Mus musculus Itgb7 Integrin beta-7 [P26011]

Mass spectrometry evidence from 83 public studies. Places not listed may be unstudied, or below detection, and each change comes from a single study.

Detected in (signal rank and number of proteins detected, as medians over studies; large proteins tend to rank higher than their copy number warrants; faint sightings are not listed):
  blood basophils [rank 530 of 3700 (1 study)]
  induced regulatory T cells [rank 540 of 3800 (1 study)]
  bone marrow inflammatory monocytes [rank 720 of 6700 (1 study)]
  pelvis [rank 820 of 6100 (1 study)]
  forearm bone [rank 940 of 6400 (1 study)]
  femur [rank 1100 of 6200 (1 study)]
  bone marrow monocytes [rank 940 of 4100 (1 study)]
  γδT17 cells [rank 1200 of 6100 (1 study)]
  T-cell blasts [rank 1000 of 4100 (1 study)]
  cytotoxic T cells [rank 1300 of 6600 (5 studies, 1300 to 1800)]
  naive CD8+ T cells [rank 1200 of 4700 (2 studies, 1100 to 1400)]
  mast cells [rank 1500 of 6600 (1 study)]
  peritoneal mast cells [rank 1400 of 4700 (1 study)]
  naive CD4+ T cells [rank 1400 of 4200 (2 studies, 780 to 2100)]
  CD8+ T cells [rank 1900 of 6700 (8 studies, middle half 1500 to 2400)]
  CD4+ T cells [rank 2000 of 7100 (7 studies, 1800 to 3300)]
  activated CD4+ T cells [rank 1700 of 4600 (2 studies, 1500 to 1900)]
  Th2 cells [rank 2200 of 7200 (2 studies, 1800 to 2700)]
  MutuDC cells [rank 2200 of 6400 (1 study)]
  natural killer cells [rank 2100 of 4600 (1 study)]
  spleen T cells [rank 1800 of 3300 (1 study)]
  T cells [rank 2500 of 6100 (3 studies, 2000 to 2800)]
  B cells [rank 2200 of 4700 (2 studies, 2100 to 2400)]
  peritoneal exudate cells [rank 2300 of 4700 (1 study)]
  immortalized bone marrow-derived macrophages [rank 2400 of 4900 (1 study)]
  NIH-3T3 cells [rank 2900 of 6800 (1 study)]
  spinal cord macrophages [rank 3300 of 8400 (1 study)]
  spleen B cells [rank 2900 of 5900 (2 studies, 2200 to 3700)]
  ML-1 cells [rank 3400 of 7000 (1 study)]
  peritoneal macrophages [rank 3300 of 6800 (1 study)]
  AML cells [rank 3100 of 5600 (1 study)]
  activated splenocytes [rank 3000 of 5000 (1 study)]
  lymph node T cells [rank 3500 of 7000 (1 study)]
  spleen [rank 3800 of 8300 (5 studies, 3300 to 5400)]
  Th17 cells [rank 3400 of 6000 (1 study)]
  bone marrow [rank 3100 of 4900 (2 studies, 340 to 5800)]
  small intestine epithelium [rank 3200 of 4900 (1 study)]
  small intestine [rank 3900 of 6900 (1 study)]
  blood myeloid cells [rank 3700 of 6000 (1 study)]
  C2C12 cells [rank 3800 of 6100 (2 studies, 3400 to 4100)]
  thymus [rank 4700 of 8000 (1 study)]
  bone marrow-derived macrophages [rank 4400 of 6500 (3 studies, 3700 to 4800)]
  hepatoma cells [rank 5900 of 8600 (1 study)]

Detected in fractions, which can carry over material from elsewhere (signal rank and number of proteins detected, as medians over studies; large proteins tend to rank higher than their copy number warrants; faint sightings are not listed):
  induced regulatory T cells, cell surface [rank 30 of 2400 (1 study)]
  M1 myeloid leukemia cells, cell surface [rank 110 of 800 (1 study)]
  T-cell blasts, T-cell immunological synaptosomes [rank 320 of 3300 (1 study)]
  bone marrow, membranes [rank 900 of 8500 (1 study)]
  T-cell blasts, exosomes [rank 670 of 3100 (1 study)]

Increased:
  rapamycin vs no rapamycin, both with anti-IgM + anti-CD40 + IL-4 — primary B cells from mouse lymph nodes, activated in culture — 4x (n=3)
  MYCi361 vs untreated, both activated — primary B cells from mouse lymph nodes — 4x (n=3)
  TLR9 ligand added vs none, in wild-type B cells stimulated with anti-IgM and anti-CD40 — splenic CD23+ B cells from mice, purified and stimulated in vitro — 1.3x (n=4)
  quizartinib (24 h) vs untreated — mouse Ba/F3 cells expressing FLT3-ITD with the insertion in the tyrosine kinase domain — 2.8x (n=4)
  Elp3 knockout vs control, both DMSO — mouse EPP2 pancreatic cancer cells with doxycycline-induced Cas9 — 1.9x (n=5)
  Ctu1 knockout vs control, both with 50 nM rapamycin — mouse EPP2 pancreatic cancer cells with doxycycline-induced Cas9 — 2.4x (n=5)
  Elp3 knockout vs control, both with 50 nM rapamycin — mouse EPP2 pancreatic cancer cells with doxycycline-induced Cas9 — 2.5x (n=5)
  50 nM rapamycin (40 h) vs DMSO in Ctu1 knockout cells — mouse EPP2 pancreatic cancer cells with doxycycline-induced Cas9 — 1.7x (n=5)
  LPS (24 h) vs untreated, in wild type cells — immortalized adult-derived mouse microglial (IMG) cells — 2.6x (n=3)
  LPS (24 h) vs untreated, in Kdm5b knockout cells — immortalized adult-derived mouse microglial (IMG) cells — 2.4x (n=3)
  IgE, IL-4 and IL-33 vs untreated — cultured primary mouse mast cells — 1.6x (n=4)
  cerulein-induced acute pancreatitis vs sham — pancreas of mice — quantified only in AP (n=6)
  IL-4 (48 h) vs untreated — mouse RAW264.7 macrophage cell line — 7.3x (n=3, technical repeats)
  4 weeks vs 1 week of age — spleen of C57BL/6J mice — 2.5x (n=10)
  activated (CD11a-positive) vs control (CD11a-negative) CD4+ T cells, in P2rx7 knockout mice — flow-sorted splenic CD4+ T cells from Plasmodium chabaudi-infected mice at day 6 of infection — 3.2x (n=3)

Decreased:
  LPS + IL-4 stimulation vs naive — primary B cells from mouse lymph nodes, activated in culture — 8.6x (n=3)
  activated vs naive — primary B cells from mouse lymph nodes — 9.3x (n=3)
  LPS and IL-4 (24 h) vs naive — CD19+ B cells sorted from lymph nodes of adult C57BL/6 mice — 4.3x (n=3)
  anti-CD40 + IL-4 (40 h) vs naive — B cells purified from lymph nodes of adult C57BL/6 mice — 15x (n=3)
  anti-IgM (40 h) vs naive — B cells purified from lymph nodes of adult C57BL/6 mice — 25x (n=3)
  anti-IgM + anti-CD40 (40 h) vs naive — B cells purified from lymph nodes of adult C57BL/6 mice — 47x (n=3)
  anti-IgM + anti-CD40 + IL-4 (40 h) vs naive — B cells purified from lymph nodes of adult C57BL/6 mice — 88x (n=3)
  CD3/CD28 activation for 24 h vs non-stimulated, empty vector — primary CD4+ T cells from mice transduced with an empty vector — 2.4x (n=4)
  CD3/CD28 activation for 48 h vs non-stimulated, empty vector — primary CD4+ T cells from mice transduced with an empty vector — 3x (n=4)
  CD3/CD28 stimulation for 48 h vs not stimulated, Foxk1 knockout — CD8+ T cells from wild-type mice — 2.2x (n=4)
  Kdm5b knockout pool vs wild type, both with 50 mM ethanol for 24 h — immortalized adult-derived mouse microglial (IMG) cells — 2.1x (n=3)
  Kdm5b knockout pool vs wild type, both with LPS for 24 h — immortalized adult-derived mouse microglial (IMG) cells — 1.8x (n=3)
  IMT vs vehicle, both on a high-fat diet — liver tissue of adult male C57BL/6N mice on a high-fat diet — 2x (n=3)
  MARCH1 overexpression vs control vector — cell-surface proteins captured from mouse M1 myeloid leukemia cells — 1.9x (n=5)
  CpG vs mock — MutuDC dendritic cell line from mouse — 30x (n=3)
  cold (5 °C) vs thermoneutral (30 °C), 3 weeks — subcutaneous white adipose tissue of male C57BL/6J mice — 2.5x (n=5)
  IRE1 knockout vs wild type — murine T cells — 1.6x (n=3)

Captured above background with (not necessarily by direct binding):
  lock-HRP conjugate vs unlinked lock and HRP mixture, on pMHC N4 probes — streptavidin pull-downs of biotin-tagged proteins from OT-1 CD8+ T cells on DNA tension probe surfaces presenting pMHC N4 — 4.9x (n=3)

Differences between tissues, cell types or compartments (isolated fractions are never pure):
  brain capillary fraction vs whole brain lysate — Mus musculus — 2.5x higher (n=4)
  sorted mast cells vs total peritoneal exudate cells — Mus musculus — 2.3x higher (n=6)
  TIS vs parental cell lysate — Mus musculus T-cell blasts — 6.5x higher (n=3)
  exosomes vs parental cell lysate — Mus musculus T-cell blasts — 3.5x higher (n=3)
  TIS vs parental cell lysate — Mus musculus T-cell blasts — 20x higher (n=3)
  exosomes vs parental cell lysate — Mus musculus T-cell blasts — 3.8x higher (n=3)
  CD8+ vs CD4+ T-cell blast lysate — Mus musculus T-cell blasts — 1.7x lower (n=3)

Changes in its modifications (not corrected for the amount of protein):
  S796 phosphorylation (P26011): quizartinib (24 h) vs untreated — mouse Ba/F3 cells expressing FLT3-ITD with the insertion in the juxtamembrane domain — 6.2x higher (n=4)
  S798 phosphorylation (P26011): quizartinib (24 h) vs untreated — mouse Ba/F3 cells expressing FLT3-ITD with the insertion in the juxtamembrane domain — 6.1x higher (n=4)
  S798 phosphorylation (P26011): quizartinib (24 h) vs untreated — mouse Ba/F3 cells expressing FLT3-ITD with the insertion in the tyrosine kinase domain — 4.2x higher (n=4)